## SAUSA300_2619 DNA-directed RNA polymerase subunit delta, Staphylococcus aureus [A0A0H2XFB9]

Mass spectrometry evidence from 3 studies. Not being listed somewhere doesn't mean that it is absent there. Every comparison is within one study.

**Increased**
* 500 µM 2,2-dipyridyl (6 h) vs untreated — Staphylococcus aureus USA300 LAC wild-type cells grown in TSB — 2.2× (n=3)
* 16 h vs 3 h of growth — cells of Staphylococcus aureus USA300 LAC grown in TSB — 1.6× (n=4)
* growth on bovine serum vs growth on BHI — Staphylococcus aureus JE2 (MRSA) cultures grown on agar — quantified only in Serum (n=5)
* growth in milk vs growth on BHI — Staphylococcus aureus JE2 (MRSA) cultures grown on agar — quantified only in Milk (n=5)

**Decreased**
* growth in milk vs growth on bovine serum — Staphylococcus aureus JE2 (MRSA) cultures grown on agar — 9.1× (n=5)